Host proteins deposited on silicone urinary catheters from mice infected with Enterococcus faecalis

Female C57BL/6 mice had short silicone catheters placed in the bladder through the urethra and were infected at once with Enterococcus faecalis OG1RF. The catheters were removed 24 hours later, and the proteins coating them were extracted and identified. Catheters cause bladder inflammation, and serum proteins such as fibrinogen then leak into the bladder and coat the device. E. faecalis and other uropathogens use this coat as a scaffold for attachment. The catheters pooled here include both unmodified silicone and silicone infused with silicone oil, a slippery surface meant to resist protein fouling.

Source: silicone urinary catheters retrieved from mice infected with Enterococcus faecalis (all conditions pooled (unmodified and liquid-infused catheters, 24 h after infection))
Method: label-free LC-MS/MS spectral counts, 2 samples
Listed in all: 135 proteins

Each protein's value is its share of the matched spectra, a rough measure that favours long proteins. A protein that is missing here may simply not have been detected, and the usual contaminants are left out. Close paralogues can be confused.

Symbol,Protein,Share (%),Detected in
Alb,Albumin,9.8,2/2
C3,Complement C3,4.6,2/2
Gstm1,Glutathione S-transferase Mu 1,4.4,2/2
Hba,Hemoglobin subunit alpha,3.9,2/2
Tf,Serotransferrin,3.9,2/2
Mup2,Major urinary protein 2,2.3,2/2
Apoa1,Apolipoprotein A-I,2,2/2
Gsta4,Glutathione S-transferase A4,1.6,2/2
Serpina1a/Serpina1c,Alpha-1-antitrypsin 1-1,1.6,2/2
Krt8,"Keratin, type II cytoskeletal 8",1.5,2/2
Actb/Actg1,"Actin, cytoplasmic 1",1.5,2/2
Pzp,Pregnancy zone protein,1.5,2/2
Krt19,"Keratin, type I cytoskeletal 19",1.4,2/2
H4c1,Histone H4,1.3,2/2
Itih4,"Inter alpha-trypsin inhibitor, heavy chain 4",1.2,1/2
Akr1b1,Aldo-keto reductase family 1 member B1,1.1,2/2
Fgb,Fibrinogen beta chain,1.1,2/2
Umod,Uromodulin,1.1,2/2
Krt7,"Keratin, type II cytoskeletal 7",0.99,2/2
Gsn,Gelsolin,0.98,2/2
Sfn,14-3-3 protein sigma,0.98,2/2
Eef2,Elongation factor 2,0.92,2/2
Apoe,Apolipoprotein E,0.9,2/2
Krt18,"Keratin, type I cytoskeletal 18",0.88,2/2
Eef1a1,Elongation factor 1-alpha 1,0.88,2/2
Atp5f1a,"ATP synthase F(1) complex subunit alpha, mitochondrial",0.87,2/2
Prdx1,Peroxiredoxin-1,0.87,2/2
Hpx,Hemopexin,0.86,2/2
Fmo5,Flavin-containing monooxygenase 5,0.83,2/2
Fga,Fibrinogen alpha chain,0.79,1/2
Gc,Vitamin D-binding protein,0.75,2/2
S100a6,Protein S100-A6,0.72,2/2
Ces1c,Carboxylesterase 1C,0.7,2/2
Mug1,Murinoglobulin-1,0.7,2/2
Fabp4,"Fatty acid-binding protein, adipocyte",0.66,2/2
Clu,Clusterin,0.65,2/2
Pkm,Pyruvate kinase PKM,0.61,2/2
Ngp,Neutrophilic granule protein,0.6,1/2
Hp,Haptoglobin,0.6,1/2
Hrg,Histidine-rich glycoprotein,0.6,1/2
Anxa2,Annexin A2,0.57,2/2
Ldha,L-lactate dehydrogenase A chain,0.55,2/2
H1-0,Histone H1.0,0.55,2/2
Serpina3k,Serine protease inhibitor A3K,0.55,2/2
Plec,Plectin,0.53,1/2
Ivl,Involucrin,0.53,1/2
Ugdh,UDP-glucose 6-dehydrogenase,0.51,2/2
Uchl1,Ubiquitin carboxyl-terminal hydrolase isozyme L1,0.51,2/2
H1-2/H1-3,Histone H1.2,0.51,2/2
Serpina1d,Alpha-1-antitrypsin 1-4,0.5,2/2
Flnb,Filamin-B,0.47,1/2
Myh9,Myosin-9,0.47,1/2
Hspa8,Heat shock cognate 71 kDa protein,0.47,1/2
Tkt,Transketolase,0.46,2/2
Ppia,Peptidyl-prolyl cis-trans isomerase A,0.45,2/2
Apoa4,Apolipoprotein A-IV,0.45,2/2
Hsp90ab1,Heat shock protein HSP 90-beta,0.42,1/2
Lmna,Prelamin-A/C,0.42,1/2
Atp5f1b,"ATP synthase F(1) complex catalytic subunit beta, mitochondrial",0.42,1/2
Adh1,Alcohol dehydrogenase 1,0.42,1/2
H2bc7/H2bc14/H2bc3/…,Histone H2B type 1-F/J/L,0.41,2/2
Ldhb,L-lactate dehydrogenase B chain,0.41,2/2
Akr1b8,Aldose reductase-related protein 2,0.41,2/2
Gsto1,Glutathione S-transferase omega-1,0.37,1/2
Ezr,Ezrin,0.37,1/2
Myof,Myoferlin,0.37,1/2
Tubb4b/Tubb5/Tubb4a,Tubulin beta-4B chain,0.37,1/2
Gapdh,Glyceraldehyde-3-phosphate dehydrogenase,0.37,1/2
Prdx2,Peroxiredoxin-2,0.36,2/2
Krt20,"Keratin, type I cytoskeletal 20",0.32,1/2
P4hb,Protein disulfide-isomerase,0.32,1/2
Ttn,Titin,0.32,1/2
Idh1,Isocitrate dehydrogenase [NADP] cytoplasmic,0.32,1/2
Pygb,"Glycogen phosphorylase, brain form",0.32,1/2
Serpinc1,Antithrombin-III,0.3,2/2
Me1,NADP-dependent malic enzyme,0.3,2/2
Anxa3,Annexin A3,0.26,1/2
Mdh2,"Malate dehydrogenase, mitochondrial",0.26,1/2
Aldoa,Fructose-bisphosphate aldolase A,0.26,1/2
Vcp,Transitional endoplasmic reticulum ATPase,0.26,1/2
H3-5/H3c1/H3c2/…,Histone H3.3C,0.26,1/2
Rpl7a,Large ribosomal subunit protein eL8,0.26,1/2
Upk2,Uroplakin-2,0.26,1/2
Rack1,Small ribosomal subunit protein RACK1,0.21,1/2
Rpl26,Large ribosomal subunit protein uL24,0.21,1/2
Rpl27a,Large ribosomal subunit protein uL15,0.21,1/2
Capn1,Calpain-1 catalytic subunit,0.21,1/2
H2ac4/H2ac6/H2ac7/…,Histone H2A type 1-B,0.21,1/2
Hbb-b2,Hemoglobin subunit beta-2,0.21,1/2
Pgd,"6-phosphogluconate dehydrogenase, decarboxylating",0.21,1/2
Rps21,Small ribosomal subunit protein eS21,0.21,1/2
Rpl6,Large ribosomal subunit protein eL6,0.21,1/2
Serpinb6,Serpin B6,0.21,1/2
Rab11b/Rab11a,Ras-related protein Rab-11B,0.21,1/2
Pdia3,Protein disulfide-isomerase A3,0.21,1/2
Fasn,Fatty acid synthase,0.21,1/2
Wdr1,WD repeat-containing protein 1,0.21,1/2
Hadha,"Trifunctional enzyme subunit alpha, mitochondrial",0.21,1/2
Hsp90b1,Endoplasmin,0.21,1/2
Ubb/Ubc/Rps27a/…,Polyubiquitin-B,0.21,1/2
Aco2,"Aconitate hydratase, mitochondrial",0.21,1/2
Rab1a,Ras-related protein Rab-1A,0.21,1/2
Rps18,Small ribosomal subunit protein uS13,0.21,1/2
Slc25a5,ADP/ATP translocase 2,0.21,1/2
Rpl12,Large ribosomal subunit protein uL11,0.21,1/2
Hspd1,"60 kDa heat shock protein, mitochondrial",0.16,1/2
Ca3,Carbonic anhydrase 3,0.16,1/2
Cbr1,Carbonyl reductase [NADPH] 1,0.16,1/2
Aldh3a1,"Aldehyde dehydrogenase, dimeric NADP-preferring",0.16,1/2
Tagln,Transgelin,0.16,1/2
Lgals3,Galectin-3,0.16,1/2
Mdh1,"Malate dehydrogenase, cytoplasmic",0.16,1/2
Calr,Calreticulin,0.16,1/2
Cct3,T-complex protein 1 subunit gamma,0.16,1/2
Got2,"Aspartate aminotransferase, mitochondrial",0.16,1/2
Rab25,Ras-related protein Rab-25,0.16,1/2
Gstm2,Glutathione S-transferase Mu 2,0.16,1/2
Actn4,Alpha-actinin-4,0.16,1/2
Rps25,Small ribosomal subunit protein eS25,0.16,1/2
Arpc4,Actin-related protein 2/3 complex subunit 4,0.16,1/2
Tmsb4x,Thymosin beta-4,0.16,1/2
Hspa5,Endoplasmic reticulum chaperone BiP,0.16,1/2
Hspb1,Heat shock protein beta-1,0.16,1/2
Rps20,Small ribosomal subunit protein uS10,0.16,1/2
Pgk1,Phosphoglycerate kinase 1,0.16,1/2
Hnrnpa2b1,Heterogeneous nuclear ribonucleoproteins A2/B1,0.16,1/2
Hnrnpk,Heterogeneous nuclear ribonucleoprotein K,0.16,1/2
Rps11,Small ribosomal subunit protein uS17,0.16,1/2
Aldh9a1,4-trimethylaminobutyraldehyde dehydrogenase,0.16,1/2
Rpl31,Large ribosomal subunit protein eL31,0.16,1/2
Hadhb,"Trifunctional enzyme subunit beta, mitochondrial",0.16,1/2
Acaa2,"3-ketoacyl-CoA thiolase, mitochondrial",0.16,1/2
Cltc,Clathrin heavy chain 1,0.16,1/2
Cttn,Src substrate cortactin,0.16,1/2
Rpl15,Large ribosomal subunit protein eL15,0.16,1/2

Plasma proteins lead the list: albumin, complement C3, transferrin, apolipoprotein A-I, protease inhibitors and the fibrinogen chains, with hemoglobin showing that blood reached the catheter. Urinary proteins such as major urinary protein 2 and uromodulin also appear, as do keratins 7, 8, 18 and 19, which likely come from shed urothelial cells. Only mouse proteins are listed, so the bacterial proteins present in the biofilm are not represented. Values are each protein's share of the total signal, not absolute amounts, and each catheter was analyzed in technical duplicate, so replicate runs are not independent catheters.